## Igf2bp2 (Insulin-like growth factor 2 mRNA binding protein 2), Rattus norvegicus

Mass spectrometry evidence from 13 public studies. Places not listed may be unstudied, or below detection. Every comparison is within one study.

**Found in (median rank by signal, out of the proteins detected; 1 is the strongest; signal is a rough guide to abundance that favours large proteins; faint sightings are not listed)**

* heart primordium	#460 of 7200 (1 study)
* primitive heart tube	#510 of 7100 (1 study)
* NR8383 cells	#1100 of 6000 (1 study)
* bone marrow mesenchymal stromal cells	#1500 of 7300 (1 study)
* cardiomyocyte-neuron co-culture	#1200 of 2500 (1 study)
* oligodendrocyte precursor cells	#1700 of 3400 (1 study)
* cardiomyocytes	#2300 of 5500 (1 study)
* R28 cells	#2200 of 4200 (1 study)
* atrial cardiomyocytes	#2500 of 4400 (1 study)

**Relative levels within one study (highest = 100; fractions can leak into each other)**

* tumor cell spheroids 100, angiotumoroids 55, microvascular fragment spheroids 12

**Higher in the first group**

* angiotumoroids of primary rat breast tumor cells co-cultured with adipose-derived microvascular fragments in low-attachment culture vs spheroids of rat adipose-derived microvascular fragments grown in low-attachment culture | angiotumoroid (tumor cells plus microvascular fragments) vs microvascular fragment spheroid | 4.8-fold (n=4)
* membrane-enriched fraction of rat L6 myoblast cell line differentiated into myotubes | 7-day myotubes vs undifferentiated myoblasts | 1.8-fold (n=3)

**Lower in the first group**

* angiotumoroids of primary rat breast tumor cells co-cultured with adipose-derived microvascular fragments in low-attachment culture vs spheroids of primary rat breast tumor cells grown in low-attachment culture | angiotumoroid (tumor cells plus microvascular fragments) vs tumor cell spheroid | 1.8-fold (n=4)

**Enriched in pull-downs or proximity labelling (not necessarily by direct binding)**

* RNA-interactome-capture pull-downs from cultured neonatal rat cardiomyocytes | UV crosslinked vs non-crosslinked, phenylephrine-treated cells | 2.5-fold (n=2)
* RFP-Trap pull-downs from neonatal rat ventricular myocytes | PDE3A1-mCherry pull-down vs mCherry alone | quantified only in PDE3A1 bait (n=3)
* RFP-Trap pull-downs from neonatal rat ventricular myocytes | PDE3A2-mCherry pull-down vs mCherry alone | quantified only in PDE3A2 bait (n=3)

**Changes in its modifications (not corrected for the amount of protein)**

* S162 phosphorylation (D3ZWZ6): differentiated rat L6 myotubes | aripiprazole vs untreated | quantified only in aripiprazole (n=4)